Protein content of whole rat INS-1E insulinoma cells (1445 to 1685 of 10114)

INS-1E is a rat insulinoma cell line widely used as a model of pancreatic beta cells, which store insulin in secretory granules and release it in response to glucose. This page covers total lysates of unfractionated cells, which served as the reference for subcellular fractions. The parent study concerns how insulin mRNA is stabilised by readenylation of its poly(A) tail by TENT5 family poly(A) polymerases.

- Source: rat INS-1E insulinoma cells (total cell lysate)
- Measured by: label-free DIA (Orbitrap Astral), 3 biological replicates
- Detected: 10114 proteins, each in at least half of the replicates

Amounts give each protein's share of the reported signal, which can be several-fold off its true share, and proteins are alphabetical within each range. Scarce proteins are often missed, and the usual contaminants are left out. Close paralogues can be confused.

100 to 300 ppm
- AH receptor-interacting protein (Aip) [Q5FWY5]
- Alpha-ketoglutarate-dependent dioxygenase alkB homolog 7, mitochondrial (Alkbh7) [M0R7T2]
- Amphiphysin (Amph) [O08838]
- AP-1 complex subunit gamma (Ap1g1) [A0A8I5Y697]
- AP-1 complex subunit mu-1 (Ap1m1) [Q32Q06]
- Actin-related protein 2/3 complex subunit 5-like protein (Arpc5l) [A1L108]
- Cyclin-dependent kinase 5 (Cdk5) [Q03114]
- Choline/ethanolamine kinase (Chkb) [O54783]
- Coactosin-like protein (Cotl1) [B0BNA5]
- Cleavage and polyadenylation specificity factor subunit 7 (Cpsf7) [Q5XI29]
- Cysteine and glycine-rich protein 1 (Csrp1) [P47875]
- Cystatin E/M (Cst6) [A6HZ42]
- Dynactin subunit 4 (Dctn4) [Q9QUR2]
- DnaJ homolog subfamily C member 8 (Dnajc8) [Q642C0]
- DnaJ heat shock protein family (Hsp40) member C9 (Dnajc9) [A0A8I5ZVX9]
- D-aminoacyl-tRNA deacylase (Dtd1) [A0A8I6A4Q0]
- Cytokine-like nuclear factor N-PAC (Glyr1) [Q5RKH0]
- GRIP1-associated protein 1 (Gripap1) [Q9JHZ4]
- Hepatoma-derived growth factor-related protein 2 (Hdgfl2) [Q925G1]
- HEAT repeat-containing protein 5B (Heatr5b) [A0A8I6GJQ5]
- HID1 domain containing (Hid1) [D4A0C3]
- GTPase HRas (Hras) [P20171]
- Kinesin-like protein KIF11 (Kif11) [F1MAB8]
- U6 snRNA-associated Sm-like protein LSm4 (Lsm4) [A0A8I6APJ0]
- U6 snRNA-associated Sm-like protein LSm8 (Lsm8) [A6IE42]
- ATP synthase F(0) complex subunit 8 (Mt-atp8) [P11608]
- Myosin light chain 6B like 1 (Myl6bl1) [D3ZHA7]
- N-alpha-acetyltransferase 50 (Naa50) [D4A5Y6]
- Gamma-soluble NSF attachment protein (Napg) [D4A0E2]
- 5'-nucleotidase domain containing 3 (Nt5dc3) [D3ZAI6]
- Programmed cell death protein 10 (Pdcd10) [Q6NX65]
- Presequence protease, mitochondrial (Pitrm1) [A0A0G2K6D5]
- RAN binding protein 10 (Ranbp10) [A0ABK0LKN0]
- Large ribosomal subunit protein P2 (Rplp2) [P02401]
- Regulation of nuclear pre-mRNA domain-containing protein 1A (Rprd1a) [D4AAU4]
- Lysosome membrane protein 2 (Scarb2) [P27615]
- SEL1L adaptor subunit of SYVN1 ubiquitin ligase (Sel1l) [G3V9D3]
- Septin-11 (Septin11) [B3GNI6]
- Structural maintenance of chromosomes protein (Smc3) [F1LQB2]
- Mitochondrial import inner membrane translocase subunit TIM44 (Timm44) [A0A8I5ZV20]
- Voltage-gated chloride channel TMC4 (Tmc4) [Q496Z4]
- Mitochondrial import receptor subunit TOM20 homolog (Tomm20) [Q62760]
- RNA uridylyltransferase (Tut7) [A0A8I6GKH2]
- Ubiquitin-conjugating enzyme E2 Z (Ube2z) [Q3B7D1]
- Vasodilator-stimulated phosphoprotein (Vasp) [F7EWC1]
- WD repeat domain phosphoinositide-interacting protein 1 (Wipi1) [A0A8I5ZTL1]
- Zinc finger CCHC-type containing 17 (Zcchc17) [A0A8I5ZJN0]

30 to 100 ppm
- ATP-binding cassette sub-family C member 8 (Abcc8) [Q09429]
- ATP binding cassette subfamily E member 1 (Abce1) [D3ZD23]
- ATP binding cassette subfamily F member 2 (Abcf2) [A0A096MIV5]
- 3-ketoacyl-CoA thiolase A, peroxisomal (Acaa1a) [P21775]
- Aminoacyl tRNA synthase complex-interacting multifunctional protein 2 (Aimp2) [Q32PX2]
- Aflatoxin B1 aldehyde reductase member 2 (Akr7a2) [Q8CG45]
- AP complex subunit sigma (Ap1s2) [A0A8I5ZVG9]
- MICOS complex subunit (Apool) [Q5U1W6]
- ADP-ribosylation factor GTPase-activating protein 3 (Arfgap3) [Q4KLN7]
- Rho guanine nucleotide exchange factor 7 (Arhgef7) [A0A8I6AP31]
- ADP-ribosylation factor-like protein 2 (Arl2) [O08697]
- Copper transport protein ATOX1 (Atox1) [Q9WUC4]
- Sodium/potassium-transporting ATPase subunit alpha (Atp1a3) [A0A8L2QEN5]
- Calcium-transporting ATPase (Atp2b2) [A0ABK0L4U5]
- ATPase H+ transporting accessory protein 1 (Atp6ap1) [A0A8I6ADV4]
- V-type proton ATPase subunit D (Atp6v1d) [F7EUL0]
- Tyrosine-protein kinase BAZ1B (Baz1b) [A0A8I6ALC2]
- Lys-63-specific deubiquitinase BRCC36 (Brcc3) [B2RYM5]
- BTB/POZ domain-containing protein 8 (Btbd8) [D4A0X3]
- Caspase-3 (Casp3) [P55213]
- Cell division cycle and apoptosis regulator protein 1 (Ccar1) [A0A8I6A183]
- Cell cycle and apoptosis regulator 2 (Ccar2) [F1LM55]
- Cadherin-1 (Cdh1) [Q9R0T4]
- Centrosomal protein 152 (Cep152) [A0ABK0M6U6]
- Centrosomal protein of 19 kDa (Cep19) [Q9QZX9]
- Charged multivesicular body protein 4B (Chmp4b) [A0A8I5ZP83]
- Cysteine and histidine-rich domain-containing protein 1 (Chordc1) [D4A4T9]
- Chromatin target of PRMT1-like 1 (Chtopl1) [M0RDD7]
- Cytoskeleton-associated protein 5 (Ckap5) [A0A8I6ALB1]
- CB1 cannabinoid receptor-interacting protein 1 (Cnrip1) [Q5M7A7]
- Cytochrome c oxidase assembly factor 3 (Coa3) [D3Z9I1]
- procollagen galactosyltransferase (Colgalt1) [A6K9X0]
- COP9 signalosome complex subunit 3 (Cops3) [Q68FW9]
- COP9 signalosome complex subunit 4 (Cops4) [Q68FS2]
- Cytochrome c oxidase assembly homolog COX15 (Cox15) [D4A414]
- Casein kinase I isoform alpha (Csnk1a1) [P97633]
- Cullin-3 (Cul3) [B5DF89]
- Cytochrome b5 (Cyb5a) [P00173]
- Cytoplasmic FMR1-interacting protein (Cyfip2) [D3ZX82]
- CXXC motif containing zinc binding protein (Czib) [Q498R7]
- Dynactin 3-like 1 (Dctn3) [A0A8I6ACK1]
- deoxyribose-phosphate aldolase (Dera) [F1M1H0]
- Derlin (Derl1) [A0A8I6AIT0]
- ATP-dependent RNA helicase DHX29 (Dhx29) [D3ZHW0]
- ATP-dependent RNA helicase A (Dhx9) [A0A8I6ABZ7]
- Dihydrolipoyl dehydrogenase, mitochondrial (Dld) [Q6P6R2]
- Dihydrolipoyllysine-residue succinyltransferase component of 2-oxoglutarate dehydrogenase complex, mitochondrial (Dlst) [A0ABK0M337]
- Dihydropyrimidinase-related protein 4 (Dpysl4) [Q62951]
- Cytoplasmic dynein 1 light intermediate chain 2 (Dync1li2) [Q62698]
- ER membrane protein complex subunit 2 (Emc2) [B0BNG0]
- Acyl-CoA (8-3)-desaturase (Fads1) [Q920R3]
- Protein FAM162A (Fam162a) [Q4QQV3]
- Family with sequence similarity 241 member B (Fam241b) [A6K426]
- Protein FAM98A (Fam98a) [Q5FWT1]
- peptidylprolyl isomerase (Fkbp15) [A0A8I5ZXY2]
- G3BP stress granule assembly factor 2 (G3bp2) [A0ABK0L449]
- Trifunctional purine biosynthetic protein adenosine-3 (Gart) [G3V918]
- Golgi brefeldin A resistant guanine nucleotide exchange factor 1 (Gbf1) [F1M8X9]
- Alpha-galactosidase (Gla) [D3ZJF9]
- Guanine nucleotide-binding protein subunit gamma (Gng12) [A0A8I6GAY3]
- Guanine nucleotide-binding protein subunit gamma (Gng4) [A0A8I6AF64]
- Growth factor receptor-bound protein 2 (Grb2) [P62994]
- Glutathione S-transferase Mu 4 (Gstm4) [Q5BK56]
- Histone H3 (H2bc18) [A0ABK0LZT8]
- Heme oxygenase 2 (Hmox2) [P23711]
- Hippocalcin-like protein 1 (Hpcal1) [P62749]
- HECT-type E3 ubiquitin transferase (Huwe1) [E9PSZ5]
- Interleukin enhancer-binding factor 3 (Ilf3) [Q9JIL3]
- Isochorismatase domain-containing protein 1 (Isoc1) [F2Z3T7]
- Protein jagunal homolog 1 (Jagn1) [Q4KM64]
- Importin subunit alpha (Kpna6) [A0A0G2JZS1]
- GTPase KRas (Kras) [P08644]
- Keratin, type I cytoskeletal 18 (Krt18) [Q5BJY9]
- Protein FAM246A-like (LOC120095536) [A0A8I6AW96]
- Lysophospholipid acyltransferase 5 (Lpcat3) [Q5FVN0]
- LSM12 homolog (Lsm12) [A0A8I6GM11]
- LUC7-like (Luc7l1) [A0A8I6A458]
- Latexin (Lxn) [Q64361]
- Cell growth-regulating nucleolar protein (Lyar) [A0A8L2UI20]
- Tyrosine-protein kinase Lyn (Lyn) [Q07014]
- Mal, T-cell differentiation protein 2 (Mal2) [A0ABK0LCG0]
- Alpha-mannosidase (Man2b1) [F7FG85]
- Microtubule-associated protein 1A (Map1a) [A0A0G2K5C6]
- Microtubule-associated protein 1S (Map1s) [P0C5W1]
- mitogen-activated protein kinase kinase (Map2k4) [A0A8I5ZS39]
- Microtubule-associated protein (Map4) [A0A8I6ART8]
- Microtubule-associated protein 7 (Map7) [A0A8I6AJJ5]
- Stress-activated protein kinase JNK (Mapk8) [A0A8I5ZXC7]
- Myristoylated alanine-rich C-kinase substrate (Marcks) [P30009]
- non-specific serine/threonine protein kinase (Mast4) [A0A8I6AUJ4]
- Multiple inositol polyphosphate phosphatase 1 (Minpp1) [O35217]
- Mitochondrial pyruvate carrier 2 (Mpc2) [P38718]
- C-type mannose receptor 2 (Mrc2) [Q4TU93]
- Cytochrome c oxidase subunit 1 (Mt-co1) [P05503]
- NADH-ubiquinone oxidoreductase chain 1 (Mt-nd1) [P03889]
- NADH-ubiquinone oxidoreductase chain 4 (Mt-nd4) [P05508]
- NADH-ubiquinone oxidoreductase chain 5 (Mt-nd5) [P11661]
- Myosin light chain kinase 2, skeletal/cardiac muscle (Mylk2) [P20689]
- NSF attachment protein beta (Napb) [F8WFM2]
- NAD(P)H-hydrate epimerase (Naxe) [B0BNM1]
- Nck-associated protein 1 (Nckap1) [P55161]
- NADH dehydrogenase [ubiquinone] 1 beta subcomplex subunit 3 (Ndufb3) [A0A8I5Y9A4]
- NADH dehydrogenase [ubiquinone] flavoprotein 2, mitochondrial (Ndufv2) [P19234]
- NADH:ubiquinone oxidoreductase subunit V3 (Ndufv3) [A0A8I6AEG4]
- Adaptin ear-binding coat-associated protein 1 (Necap1) [P69682]
- Ephexin-1 (Ngef) [Q5BKC9]
- Glioblastoma amplified sequence (Nipsnap2) [Q5RK08]
- NmrA-like family domain-containing protein 1 (Nmral1) [A0A0G2K5K3]
- Nucleolar and coiled-body phosphoprotein 1 (Nolc1) [P41777]
- Nardilysin (Nrdc) [P47245]
- tRNA (cytosine(34)-C(5))-methyltransferase (Nsun2) [D4A3S8]
- 7-methylguanosine phosphate-specific 5'-nucleotidase (Nt5c3b) [Q6AYP7]
- Nuclear FMR1 interacting protein 2 (Nufip2) [A0ABK0LC18]
- Nucleoporin 205 (Nup205) [A0A8I5ZJ67]
- Opioid growth factor receptor (Ogfr) [A0A8I6AME6]
- RT1 class I histocompatibility antigen, AA alpha chain (P16391)
- Polyadenylate-binding protein-interacting protein 1 (Paip1) [A0A0G2JVP5]
- Paired box protein Pax-6 (Pax6) [P63016]
- PEST proteolytic signal-containing nuclear protein (Pcnp) [Q7TP40]
- Protein-serine/threonine kinase (Pdk3) [A6IPZ9]
- Sister chromatid cohesion protein PDS5 homolog A (Pds5a) [A4L9P7]
- Pyridoxal kinase (Pdxk) [O35331]
- Phosphatidylinositol glycan anchor biosynthesis, class O (Pigo) [A0A8I6ABT3]
- GDP-fucose protein O-fucosyltransferase 1 (Pofut1) [Q6EV70]
- DNA-directed RNA polymerases I, II, and III subunit RPABC1 (Polr2e) [B0BNE2]
- Protein phosphatase 6, regulatory subunit 2 (Ppp6r2) [A0A0G2JV49]
- 5'-AMP-activated protein kinase subunit gamma-1 (Prkag1) [P80385]
- Phosphoribosyl pyrophosphate synthetase-associated protein 1 (Prpsap1) [G3V7B5]
- Proteasome activator complex subunit 1 (Psme1) [Q6P9V7]
- Proteasome inhibitor PI31 subunit (Psmf1) [Q5XIU5]
- Paraspeckle component 1 (Pspc1) [Q4KLH4]
- Poly(U)-binding-splicing factor PUF60 (Puf60) [Q9WV25]
- Pyrroline-5-carboxylate reductase 3 (Pycr3) [A0A8I5Y6S6]
- small monomeric GTPase (Rab37) [D4A0G7]
- mRNA export factor (Rae1) [Q3SWS8]
- Ras-related protein Ral-A (Rala) [P63322]
- Probable arginine--tRNA ligase, mitochondrial (Rars2) [F7FFR1]
- RAS p21 protein activator 2 (Rasa2) [A0ABK0LJW4]
- Ribonucleoprotein PTB-binding 1 (Raver1) [Q5XI28]
- RB binding protein 4, chromatin remodeling factor like 1 (Rbbp4) [D4A250]
- RNA binding motif protein 12B (Rbm12b) [D3ZM54]
- Rho-related GTP-binding protein RhoG (Rhog) [Q32PX6]
- mRNA cap guanine-N(7) methyltransferase (Rnmt) [Q5U2U7]
- RNA 3'-terminal phosphate cyclase (Rtca) [F6PU86]
- RWD domain-containing protein 1 (Rwdd1) [Q99ND9]
- Phosphatidylinositol-3-phosphatase SAC1 (Sacm1l) [Q9ES21]
- Small COPII coat GTPase SAR1B (Sar1b) [Q5HZY2]
- Spliceosome associated factor 3, U4/U6 recycling protein (Sart3) [D3ZAS8]
- Sodium channel protein (Scn3a) [A0A0G2K237]
- SEC63 homolog, protein translocation regulator (Sec63) [A0A8I5ZYJ9]
- Selenoprotein F (Selenof) [Q923V8]
- Thioredoxin reductase-like selenoprotein T (Selenot) [Q1H5H1]
- Splicing factor 3A subunit 1 (Sf3a1) [D3ZQM0]
- Sidoreflexin (Sfxn3) [A0A8I5ZKG3]
- S-phase kinase-associated protein 1 (Skp1) [Q6PEC4]
- Mitochondrial carnitine/acylcarnitine carrier protein (Slc25a20) [P97521]
- Solute carrier family 25 member 24 (Slc25a24) [F7EXY7]
- Large neutral amino acids transporter small subunit 1 (Slc7a5) [Q63016]
- Mothers against decapentaplegic homolog 2 (Smad2) [O70436]
- Sorting nexin 12 (Snx12) [D4A719]
- Sulfide:quinone oxidoreductase, mitochondrial (Sqor) [B0BMT9]
- Sequestosome-1 (Sqstm1) [O08623]
- Signal recognition particle 9 kDa protein (Srp9) [D4A511]
- Serine and arginine repetitive matrix 1 (Srrm1) [F7FND9]
- START domain-containing protein 10 (Stard10) [A0A0G2KB11]
- Stomatin-like protein 2, mitochondrial (Stoml2) [Q4FZT0]
- FACT complex subunit (Supt16h) [D4A4J0]
- TBC1 domain family member 23 (Tbc1d23) [D4AAH9]
- Transducin beta-like protein 2 (Tbl2) [M0RCS2]
- THUMP domain-containing protein 1 (Thumpd1) [Q5M943]
- Fructose-2,6-bisphosphatase TIGAR (Tigar) [A0A0G2K8S8]
- Tight junction protein ZO-1 (Tjp1) [A0A0G2K2P5]
- Transmembrane protein 11, mitochondrial (Tmem11) [B0BN86]
- Protein kish (Tmem167a) [A0ABK0LK67]
- Target of myb1 membrane trafficking protein (Tom1) [F7EYC4]
- Torsin (Tor1b) [A6JU10]
- Tumor susceptibility gene 101 protein (Tsg101) [Q6IRE4]
- Ubiquitin-conjugating enzyme E2E 2 (Ube2e2) [A0ABK0LL26]
- (E3-independent) E2 ubiquitin-conjugating enzyme (Ube2o) [A0A8I6A0W6]
- Ubiquitin-protein ligase E3C (Ube3c) [D3ZHB7]
- Ubiquitin family domain containing 1 (Ubfd1) [G3V8E4]
- Ubiquitin protein ligase E3 component n-recognin 4 (Ubr4) [A0A0G2JU89]
- UBX domain-containing protein 4 (Ubxn4) [Q5HZY0]
- Ubiquitin-fold modifier 1 (Ufm1) [Q5BJP3]
- Vesicle-associated membrane protein 8 (Vamp8) [Q9WUF4]
- Villin-1 (Vil1) [A6JVU7]
- Vacuolar protein sorting-associated protein 26A (Vps26a) [Q6AY86]
- Vacuolar protein sorting-associated protein 45 (Vps45) [O08700]
- Vesicle trafficking 1 (Vta1) [A0A096MKH2]
- 5'-3' exoribonuclease (Xrn2) [D4A914]
- Xyloside xylosyltransferase 1 (Xxylt1) [D4ADL7]
- YTH domain-containing family protein (Ythdf2) [E9PU11]
- Cytoplasmic 60S subunit biogenesis factor ZNF622 (Zfp622) [Q5M855]
- Zn regulated GTPase metalloprotein activator 1A (Zng1a) [A0A8I6AN13]